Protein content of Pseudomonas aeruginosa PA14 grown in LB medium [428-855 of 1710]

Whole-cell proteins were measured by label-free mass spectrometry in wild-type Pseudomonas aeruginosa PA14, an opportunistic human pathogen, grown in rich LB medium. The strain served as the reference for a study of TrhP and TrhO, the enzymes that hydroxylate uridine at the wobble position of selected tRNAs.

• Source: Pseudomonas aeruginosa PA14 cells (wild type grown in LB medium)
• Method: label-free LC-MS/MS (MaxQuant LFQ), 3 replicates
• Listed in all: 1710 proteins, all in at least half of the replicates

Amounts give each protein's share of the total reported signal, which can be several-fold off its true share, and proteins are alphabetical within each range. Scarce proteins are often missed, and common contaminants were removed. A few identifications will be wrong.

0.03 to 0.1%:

| id | protein |
| --- | --- |
| argB | Acetylglutamate kinase |
| coaD | Phosphopantetheine adenylyltransferase |
| era | GTPase Era |
| hemC | Porphobilinogen deaminase |
| hisG | ATP phosphoribosyltransferase |
| hldE | Bifunctional protein HldE |
| ilvD | Dihydroxy-acid dehydratase |
| miaB | tRNA-2-methylthio-N(6)-dimethylallyladenosine synthase |
| murC | UDP-N-acetylmuramate--L-alanine ligase |
| nuoI | NADH-quinone oxidoreductase subunit I |
| PA14_00170 |  |
| PA14_00200 |  |
| PA14_01600 |  |
| PA14_01620 |  |
| PA14_04900 |  |
| PA14_05480 | Tryptophan 2-monooxygenase |
| PA14_09340 |  |
| PA14_15610 | Protein CR006 P-loop domain-containing protein |
| PA14_17050 |  |
| PA14_19290 |  |
| PA14_22980 |  |
| PA14_23290 |  |
| PA14_25020 |  |
| PA14_25670 |  |
| PA14_27180 |  |
| PA14_34970 |  |
| PA14_38630 |  |
| PA14_42670 | Putative membrane protein |
| PA14_43530 | Putative glutathione S-transferase |
| PA14_44300 |  |
| PA14_44630 |  |
| PA14_51750 |  |
| PA14_52670 |  |
| PA14_52750 |  |
| PA14_54350 |  |
| PA14_54640 | Probable enoyl-CoA hydratase/isomerase |
| PA14_56660 | Probable xenobiotic reductase B |
| PA14_57130 | Nucleotide-binding protein PA14_57130 |
| PA14_57370 |  |
| PA14_57410 |  |
| PA14_60550 | endopeptidase La |
| PA14_61400 |  |
| PA14_64840 | Putative oxidoreductase |
| PA14_65605 |  |
| PA14_65660 |  |
| PA14_66580 | Putative Type II secretory pathway protein |
| PA14_67050 | Putative amino acid ABC transporter, periplasmic amino acid-binding protein |
| PA14_67810 |  |
| PA14_68810 | Putative adenylate cyclase |
| PA14_69370 |  |
| PA14_71620 |  |
| pyrF | Orotidine 5'-phosphate decarboxylase |
| rbfA | Ribosome-binding factor A |
| rhlB | ATP-dependent RNA helicase RhlB |
| rpiA | Ribose-5-phosphate isomerase A |
| serC | Phosphoserine aminotransferase |
| yidC | Membrane protein insertase YidC |
| zipA | Cell division protein ZipA |

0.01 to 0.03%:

| id | accession | protein name |
| --- | --- | --- |
| aguA | Q02UC5 | Agmatine deiminase |
| argC | Q02TA4 | N-acetyl-gamma-glutamyl-phosphate reductase |
| arnA | Q02R25 | Bifunctional polymyxin resistance protein ArnA |
| aroB | Q02EX9 | 3-dehydroquinate synthase |
| aroC | Q02KH1 | Chorismate synthase |
| astB | Q02I59 | N-succinylarginine dihydrolase |
| betA | Q02DZ0 | Oxygen-dependent choline dehydrogenase |
| bioB | Q02TR6 | Biotin synthase |
| cheZ | Q02JU1 | Protein phosphatase CheZ |
| cmk | Q02PW9 | Cytidylate kinase |
| csy3 | Q02MM1 | CRISPR-associated protein Csy3 |
| cysD | Q02GZ8 | Sulfate adenylyltransferase subunit 2 |
| dapF | Q02E84 | Diaminopimelate epimerase |
| dcd | Q02QW9 | dCTP deaminase |
| dctA2 | Q02J03 | C4-dicarboxylate transport protein 2 |
| dxr | Q02RC2 | 1-deoxy-D-xylulose 5-phosphate reductoisomerase |
| eco | Q02NQ8 | Ecotin |
| fadA | Q02PH7 | 3-ketoacyl-CoA thiolase |
| folD | Q02KT7 | Bifunctional protein FolD |
| gmhA | Q02H15 | Phosphoheptose isomerase |
| gpsA | Q02K99 | Glycerol-3-phosphate dehydrogenase [NAD(P)+] |
| gshA | Q02EG1 | Glutamate--cysteine ligase |
| hfq | Q02F74 | RNA-binding protein Hfq |
| hslO | Q02EH1 | 33 kDa chaperonin |
| infA | Q02NB1 | Translation initiation factor IF-1 |
| ispH | Q02GC0 | 4-hydroxy-3-methylbut-2-enyl diphosphate reductase |
| lipA | Q02SG3 | Lipoyl synthase |
| lnt | Q02SF2 | Apolipoprotein N-acyltransferase |
| lolA | Q02NA6 | Outer-membrane lipoprotein carrier protein |
| lpxD | Q02RB8 | UDP-3-O-acylglucosamine N-acyltransferase |
| maeA | Q02QW0 | NAD-dependent malic enzyme |
| minE | Q02Q76 | Cell division topological specificity factor |
| mnmA | Q02NB8 | tRNA-specific 2-thiouridylase MnmA |
| mnmG | Q02DE3 | tRNA uridine 5-carboxymethylaminomethyl modification enzyme MnmG |
| mscL | Q02G63 | Large-conductance mechanosensitive channel |
| mtnA | Q02PX5 | Methylthioribose-1-phosphate isomerase |
| murG | Q02H28 | UDP-N-acetylglucosamine--N-acetylmuramyl-(pentapeptide) pyrophosphoryl-undecaprenol N-acetylglucosamine transferase |
| nadE | Q02F98 | NH(3)-dependent NAD(+) synthetase |
| nagZ | Q02PG9 | Beta-hexosaminidase |
| nfuA | Q02KZ2 | Fe/S biogenesis protein NfuA |
| nqrF | Q02PF8 | Na(+)-translocating NADH-quinone reductase subunit F |
| nrdR | Q02SM4 | Transcriptional repressor NrdR |
| nuoA1 | Q02NC9 | NADH-quinone oxidoreductase subunit A 1 |
| nuoB | Q02ND0 | NADH-quinone oxidoreductase subunit B |
| opgH | Q02EU0 | Glucans biosynthesis glucosyltransferase H |
| PA14_00210 | PA14_00210 | Putative lysin domain |
| PA14_00570 | PA14_00570 | Curli production assembly/transport component CsgG |
| PA14_01240 | PA14_01240 | Carbonic anhydrase |
| PA14_01760 | PA14_01760 |  |
| PA14_03930 | PA14_03930 |  |
| PA14_03940 | PA14_03940 |  |
| PA14_04100 | PA14_04100 | DUF4399 domain-containing protein |
| PA14_04320 | PA14_04320 |  |
| PA14_04410 | PA14_04410 |  |
| PA14_04640 | PA14_04640 | Putative SAM-dependent methyltransferase |
| PA14_04650 | PA14_04650 |  |
| PA14_04710 | PA14_04710 | Lipoprotein |
| PA14_04890 | PA14_04890 | Putative zinc protease |
| PA14_04920 | PA14_04920 |  |
| PA14_05050 | PA14_05050 | dITP/XTP pyrophosphatase |
| PA14_05060 | PA14_05060 | DUF4426 domain-containing protein |
| PA14_05220 | PA14_05220 | Cysteine synthase B |
| PA14_05230 | PA14_05230 | Probable cystathionine gamma-lyase |
| PA14_05250 | PA14_05250 |  |
| PA14_05320 | PA14_05320 |  |
| PA14_05460 | PA14_05460 |  |
| PA14_05690 | PA14_05690 |  |
| PA14_05840 | PA14_05840 |  |
| PA14_05860 | PA14_05860 | Putative long-chain acyl-CoA thioester hydrolase family protein |
| PA14_06000 | PA14_06000 |  |
| PA14_06750 | PA14_06750 |  |
| PA14_07530 | PA14_07530 |  |
| PA14_07730 | PA14_07730 |  |
| PA14_08370 | PA14_08370 |  |
| PA14_08500 | PA14_08500 | Putative integral membrane protein |
| PA14_09150 | PA14_09150 |  |
| PA14_09610 | PA14_09610 | Metallo-beta-lactamase domain-containing protein |
| PA14_09890 | PA14_09890 |  |
| PA14_10040 | PA14_10040 | Amidase family protein |
| PA14_10550 | PA14_10550 |  |
| PA14_10730 | PA14_10730 | Pyrimidine/purine nucleotide 5'-monophosphate nucleosidase |
| PA14_11140 | PA14_11140 | Putative nonribosomal peptide synthetase |
| PA14_11450 | PA14_11450 |  |
| PA14_11810 | PA14_11810 | Putative aldehyde dehydrogenase |
| PA14_11890 | PA14_11890 | Oxidoreductase |
| PA14_12330 | PA14_12330 | PhoH-like protein |
| PA14_13010 | PA14_13010 | Methionine ABC transporter substrate-binding protein |
| PA14_13140 | PA14_13140 | DUF1329 domain-containing protein |
| PA14_13170 | PA14_13170 | P-type Cu(2+) transporter |
| PA14_14390 | PA14_14390 | Putative ABC-type transport protein, periplasmic c |
| PA14_14650 | PA14_14650 |  |
| PA14_14660 | PA14_14660 |  |
| PA14_14700 | PA14_14700 |  |
| PA14_14860 | PA14_14860 | HTH cro/C1-type domain-containing protein |
| PA14_15030 | PA14_15030 |  |
| PA14_15350 | PA14_15350 | Putative integrase |
| PA14_15600 | PA14_15600 | Bacteriophage T5 Orf172 DNA-binding domain-containing protein |
| PA14_16150 | PA14_16150 | Putative phage shock protein |
| PA14_16630 | PA14_16630 | Putative outer membrane protein, OmpA |
| PA14_16830 | PA14_16830 | DUF4197 domain-containing protein |
| PA14_16840 | PA14_16840 | Putative lipoprotein |
| PA14_16970 | PA14_16970 | Putative arsenate reductase, glutaredoxin family |
| PA14_17110 | PA14_17110 |  |
| PA14_17400 | PA14_17400 |  |
| PA14_17610 | PA14_17610 |  |
| PA14_17670 | PA14_17670 | Putative DNA-binding response regulator, LuxR family |
| PA14_17960 | PA14_17960 |  |
| PA14_18010 | PA14_18010 |  |
| PA14_18120 | PA14_18120 |  |
| PA14_18160 | PA14_18160 | Zinc-type alcohol dehydrogenase-like protein |
| PA14_18250 | PA14_18250 |  |
| PA14_18670 | PA14_18670 |  |
| PA14_19065 | PA14_19065 |  |
| PA14_19490 | PA14_19490 |  |
| PA14_19600 | PA14_19600 | HopJ type III effector protein |
| PA14_19610 | PA14_19610 | SMc04008-like domain-containing protein |
| PA14_19660 | PA14_19660 |  |
| PA14_21030 | PA14_21030 |  |
| PA14_21310 | PA14_21310 |  |
| PA14_21400 | PA14_21400 |  |
| PA14_21440 | PA14_21440 | Putative HIT family protein |
| PA14_21880 | PA14_21880 |  |
| PA14_23200 | PA14_23200 |  |
| PA14_23210 | PA14_23210 | N-acetylmuramic acid 6-phosphate phosphatase |
| PA14_23280 | PA14_23280 |  |
| PA14_23450 | PA14_23450 |  |
| PA14_23470 | PA14_23470 |  |
| PA14_23680 | PA14_23680 |  |
| PA14_23790 | PA14_23790 |  |
| PA14_23930 | PA14_23930 |  |
| PA14_24300 | PA14_24300 | DUF1329 domain-containing protein |
| PA14_24900 | PA14_24900 |  |
| PA14_24980 | PA14_24980 | MOSC domain-containing protein |
| PA14_25210 | PA14_25210 | Probable S-methyl-5'-thioinosine phosphorylase |
| PA14_25230 | PA14_25230 |  |
| PA14_25320 | PA14_25320 |  |
| PA14_25490 | PA14_25490 | Putative tolQ-type transport protein |
| PA14_25600 | PA14_25600 |  |
| PA14_25780 | PA14_25780 |  |
| PA14_25800 | PA14_25800 | Putative transcriptional regulator, TetR family |
| PA14_25960 | PA14_25960 |  |
| PA14_26560 | PA14_26560 | Putative outer membrane protein |
| PA14_27220 | PA14_27220 |  |
| PA14_27500 | PA14_27500 |  |
| PA14_27920 | PA14_27920 |  |
| PA14_28180 | PA14_28180 |  |
| PA14_28340 | PA14_28340 | Putative peroxidase |
| PA14_28400 | PA14_28400 |  |
| PA14_29110 | PA14_29110 |  |
| PA14_29130 | PA14_29130 | Putative ATPase, AAA family |
| PA14_29980 | PA14_29980 |  |
| PA14_30090 | PA14_30090 | Putative acyltransferase |
| PA14_30280 | PA14_30280 |  |
| PA14_30290 | PA14_30290 |  |
| PA14_30710 | PA14_30710 | Putative activator of osmoprotectant transporter |
| PA14_30980 | PA14_30980 | Secreted protein |
| PA14_31530 | PA14_31530 | Putative acyl-CoA thiolase |
| PA14_31650 | PA14_31650 |  |
| PA14_32890 | PA14_32890 | Lipoprotein YgdI/YgdR-like SH3-like domain-containing protein |
| PA14_34490 | PA14_34490 | Putative acyl-CoA dehydrogenase |
| PA14_34600 | PA14_34600 |  |
| PA14_34840 | PA14_34840 | Putative non-ribosomal peptide synthetase |
| PA14_34960 | PA14_34960 |  |
| PA14_35490 | PA14_35490 |  |
| PA14_35500 | PA14_35500 |  |
| PA14_36200 | PA14_36200 | Putative binding protein component of ABC transporter |
| PA14_37745 | PA14_37745 | Probable carbamoyl transferase |
| PA14_38080 | PA14_38080 | Putative cysteine proteases |
| PA14_38330 | PA14_38330 |  |
| PA14_38350 | PA14_38350 |  |
| PA14_39130 | PA14_39130 |  |
| PA14_39880 | PA14_39880 |  |
| PA14_40670 | PA14_40670 |  |
| PA14_40830 | PA14_40830 |  |
| PA14_40860 | PA14_40860 | Putative sterol carrier protein |
| PA14_40960 | PA14_40960 |  |
| PA14_41440 | PA14_41440 |  |
| PA14_41590 | PA14_41590 |  |
| PA14_41640 | Q02KR3 | Putative 4-hydroxy-4-methyl-2-oxoglutarate aldolase |
| PA14_41690 | PA14_41690 | Retropepsin-like aspartic endopeptidase domain-containing protein |
| PA14_41730 | PA14_41730 | ATP-grasp domain-containing protein |
| PA14_41920 | PA14_41920 |  |
| PA14_41950 | PA14_41950 | Putative enoyl-CoA hydratase/isomerase |
| PA14_41970 | PA14_41970 | Macro domain-containing protein |
| PA14_42380 | PA14_42380 |  |
| PA14_42440 | PA14_42440 |  |
| PA14_42820 | PA14_42820 | Putative hydrolase, isochorismatase family |
| PA14_42850 | PA14_42850 |  |
| PA14_43840 | PA14_43840 | Putative dienelactone hydrolase family protein |
| PA14_44080 | PA14_44080 | START domain-containing protein |
| PA14_44360 | PA14_44360 |  |
| PA14_44420 | PA14_44420 |  |
| PA14_44620 | Q02K16 | Nucleoid-associated protein PA14_44620 |
| PA14_44780 | PA14_44780 | Putative transcriptional regulator |
| PA14_45110 | PA14_45110 |  |
| PA14_45500 | PA14_45500 |  |
| PA14_45580 | PA14_45580 |  |
| PA14_46970 | PA14_46970 |  |
| PA14_47120 | PA14_47120 | Carboxypeptidase regulatory-like domain-containing protein |
| PA14_47130 | PA14_47130 | DUF883 domain-containing protein |
| PA14_47790 | PA14_47790 |  |
| PA14_48400 | PA14_48400 | Uncharacterized protein |
| PA14_49180 | PA14_49180 |  |
| PA14_49200 | PA14_49200 |  |
| PA14_49800 | PA14_49800 |  |
| PA14_50220 | PA14_50220 |  |
| PA14_50270 | PA14_50270 |  |
| PA14_50820 | PA14_50820 | Probable esterase |
| PA14_50880 | PA14_50880 | Probable outer membrane protein |
| PA14_51290 | PA14_51290 |  |
| PA14_51390 | PA14_51390 |  |
| PA14_51410 | PA14_51410 |  |
| PA14_51740 | PA14_51740 |  |
| PA14_51810 | Q02IC6 | Probable transcriptional regulatory protein PA14_51810 |
| PA14_51840 | PA14_51840 | Probable cold-shock protein |
| PA14_51980 | PA14_51980 | Arsenate reductase |
| PA14_52060 | PA14_52060 | Dehydrogenase |
| PA14_52130 | PA14_52130 | Chain-length determining protein |
| PA14_52140 | PA14_52140 |  |
| PA14_52210 | PA14_52210 |  |
| PA14_52690 | PA14_52690 |  |
| PA14_52800 | PA14_52800 |  |
| PA14_53220 | PA14_53220 |  |
| PA14_53430 | PA14_53430 |  |
| PA14_53480 | PA14_53480 |  |
| PA14_53500 | PA14_53500 | OmpA-like domain-containing protein |
| PA14_53940 | PA14_53940 |  |
| PA14_53950 | PA14_53950 |  |
| PA14_53970 | PA14_53970 | aconitate hydratase |
| PA14_54430 | PA14_54430 |  |
| PA14_54490 | PA14_54490 | HDOD domain-containing protein |
| PA14_55770 | PA14_55770 |  |
| PA14_56010 | PA14_56010 |  |
| PA14_56850 | PA14_56850 | Putative lipoprotein |
| PA14_57110 | PA14_57110 | Small-conductance mechanosensitive channel |
| PA14_57190 | PA14_57190 |  |
| PA14_57320 | PA14_57320 |  |
| PA14_57390 | PA14_57390 |  |
| PA14_57510 | PA14_57510 | Putative secreted lipoprotein |
| PA14_57530 | PA14_57530 |  |
| PA14_57560 | PA14_57560 | Cytochrome b |
| PA14_57600 | PA14_57600 | Protein tas |
| PA14_57850 | PA14_57850 | Mce/MlaD domain-containing protein |
| PA14_57890 | PA14_57890 |  |
| PA14_57930 | PA14_57930 | Lipopolysaccharide export system ATP-binding protein LptB |
| PA14_57960 | PA14_57960 |  |
| PA14_58050 | PA14_58050 |  |
| PA14_58060 | PA14_58060 |  |
| PA14_58630 | PA14_58630 |  |
| PA14_58700 | PA14_58700 |  |
| PA14_58750 | PA14_58750 |  |
| PA14_58780 | PA14_58780 |  |
| PA14_60100 | PA14_60100 |  |
| PA14_60210 | PA14_60210 |  |
| PA14_60350 | PA14_60350 | Peptidyl-prolyl cis-trans isomerase |
| PA14_60950 | PA14_60950 |  |
| PA14_61080 | PA14_61080 |  |
| PA14_61130 | PA14_61130 | Putative cytochrome c |
| PA14_61150 | PA14_61150 | Putative oxidoreductase |
| PA14_61290 | PA14_61290 | Putative lipoprotein |
| PA14_61430 | PA14_61430 | Aminopeptidase |
| PA14_61450 | PA14_61450 | Cupin fold metalloprotein WbuC cupin domain-containing protein |
| PA14_61720 | PA14_61720 | Tetratricopeptide repeat protein |
| PA14_61860 | PA14_61860 |  |
| PA14_61960 | PA14_61960 | Uncharacterized protein |
| PA14_61980 | PA14_61980 | Chromosome partitioning protein |
| PA14_62020 | PA14_62020 | Paraquat-inducible protein B-like protein |
| PA14_62120 | PA14_62120 |  |
| PA14_62150 | PA14_62150 |  |
| PA14_62190 | PA14_62190 | Tetratricopeptide repeat protein |
| PA14_62200 | PA14_62200 |  |
| PA14_62400 | PA14_62400 |  |
| PA14_62490 | PA14_62490 |  |
| PA14_62540 | PA14_62540 |  |
| PA14_62560 | PA14_62560 |  |
| PA14_62650 | PA14_62650 | DUF748 domain-containing protein |
| PA14_62810 | PA14_62810 |  |
| PA14_62850 | PA14_62850 |  |
| PA14_63030 | PA14_63030 |  |
| PA14_63120 | PA14_63120 |  |
| PA14_64030 | PA14_64030 | DUF2333 family protein |
| PA14_64170 | PA14_64170 | Zinc finger/thioredoxin putative domain-containing protein |
| PA14_64190 | PA14_64190 |  |
| PA14_64440 | Q02FE6 | Oxaloacetate decarboxylase |
| PA14_64450 | PA14_64450 |  |
| PA14_64520 | PA14_64520 | ferroxidase |
| PA14_65130 | PA14_65130 |  |
| PA14_65300 | PA14_65300 |  |
| PA14_65560 | PA14_65560 |  |
| PA14_65590 | PA14_65590 | ABC-type transport auxiliary lipoprotein component domain-containing protein |
| PA14_65710 | PA14_65710 |  |
| PA14_65750 | PA14_65750 |  |
| PA14_66080 | PA14_66080 |  |
| PA14_66120 | PA14_66120 | Spore protein YkvP/CgeB glycosyl transferase-like domain-containing protein |
| PA14_66160 | PA14_66160 | Putative glycosyl transferase |
| PA14_67500 | PA14_67500 |  |
| PA14_67750 | PA14_67750 |  |
| PA14_67860 | PA14_67860 | Putative ABC-type amino acid transporter |
| PA14_67920 | PA14_67920 |  |
| PA14_68000 | Q02EL6 | Probable Fe(2+)-trafficking protein |
| PA14_68190 | PA14_68190 |  |
| PA14_68200 | PA14_68200 |  |
| PA14_68210 | PA14_68210 |  |
| PA14_68350 | PA14_68350 |  |
| PA14_68700 | PA14_68700 |  |
| PA14_68900 | PA14_68900 |  |
| PA14_69000 | PA14_69000 |  |
| PA14_69010 | Q02ED9 | UPF0149 protein PA14_69010 |
| PA14_69090 | PA14_69090 |  |
| PA14_69220 | PA14_69220 |  |
| PA14_69230 | PA14_69230 |  |
| PA14_69240 | PA14_69240 |  |
| PA14_69260 | PA14_69260 |  |
| PA14_69300 | PA14_69300 | Putative iron permease protein |
| PA14_69340 | PA14_69340 | Probable ATP-binding protein YheS |
| PA14_69420 | PA14_69420 |  |
| PA14_69470 | PA14_69470 |  |
| PA14_69630 | PA14_69630 |  |
| PA14_69820 | PA14_69820 |  |
| PA14_69990 | PA14_69990 |  |
| PA14_70040 | PA14_70040 |  |
| PA14_70390 | PA14_70390 |  |
| PA14_70440 | PA14_70440 |  |
| PA14_70560 | PA14_70560 | Putative transcriptional regulator, LysR family |
| PA14_70600 | PA14_70600 |  |
| PA14_70620 | PA14_70620 |  |
| PA14_71440 | PA14_71440 |  |
| PA14_71600 | PA14_71600 |  |
| PA14_71630 | PA14_71630 |  |
| PA14_71780 | PA14_71780 | Putative transcriptional regulator, RpiR family |
| PA14_71870 | PA14_71870 |  |
| PA14_72540 | PA14_72540 | Vitamin B12-dependent ribonucleotide reductase |
| PA14_72930 | PA14_72930 | Tim44-like domain-containing protein |
| panB2 | Q02FU3 | 3-methyl-2-oxobutanoate hydroxymethyltransferase 2 |
| pchD | A0A0H2ZF83 | Pyochelin synthase PchD |
| pgi | Q02FU0 | Glucose-6-phosphate isomerase |
| potA | Q02R79 | Spermidine/putrescine import ATP-binding protein PotA |
| ppnP | Q02K58 | Pyrimidine/purine nucleoside phosphorylase |
| pqsH | Q02N79 | 2-heptyl-3-hydroxy-4(1H)-quinolone synthase |
| prfA | Q02G09 | Peptide chain release factor 1 |
| prmA | Q02FH0 | Ribosomal protein L11 methyltransferase |
| proB | Q02GB2 | Glutamate 5-kinase |
| purT | Q02RM4 | Formate-dependent phosphoribosylglycinamide formyltransferase |
| pyrB | Q02U10 | Aspartate carbamoyltransferase catalytic subunit |
| pyrR | Q02U09 | Bifunctional protein PyrR |
| queA | Q02RX8 | S-adenosylmethionine:tRNA ribosyltransferase-isomerase |
| queF | Q02NW3 | NADPH-dependent 7-cyano-7-deazaguanine reductase |
| ribA | Q02SL4 | GTP cyclohydrolase-2 |
| rimO | Q02I76 | Ribosomal protein uS12 methylthiotransferase RimO |
| rimP | Q02FS6 | Ribosome maturation factor RimP |
| rlmE | Q02FS0 | Ribosomal RNA large subunit methyltransferase E |
| rlmN | Q02RW0 | Dual-specificity RNA methyltransferase RlmN |
| rnc | Q02HS2 | Ribonuclease 3 |
| rph | Q02E28 | Ribonuclease PH |
| rpoN | A0A0H2ZGR9 | RNA polymerase sigma-54 factor |
| rpoZ | Q02E25 | DNA-directed RNA polymerase subunit omega |
| rsfS | Q02SH2 | Ribosomal silencing factor RsfS |
| rsmG | Q02DE4 | Ribosomal RNA small subunit methyltransferase G |
| rsmH | Q02H20 | Ribosomal RNA small subunit methyltransferase H |
| speH | Q02FP9 | S-adenosylmethionine decarboxylase proenzyme |
| tgt | Q02RX7 | Queuine tRNA-ribosyltransferase |
| thyA | Q02U73 | Thymidylate synthase |
| tpiA | Q02FS4 | Triosephosphate isomerase |
| trhO | Q02I17 | tRNA uridine(34) hydroxylase |
| trmA | Q02FV3 | tRNA/tmRNA (uracil-C(5))-methyltransferase |
| ttcA | Q02J28 | tRNA-cytidine(32) 2-sulfurtransferase |
| ubiD | Q02EC7 | 3-octaprenyl-4-hydroxybenzoate carboxy-lyase |
| ubiG | Q02PX7 | Ubiquinone biosynthesis O-methyltransferase |
| ung | Q02HQ1 | Uracil-DNA glycosylase |
| xpt | Q02E64 | Xanthine phosphoribosyltransferase |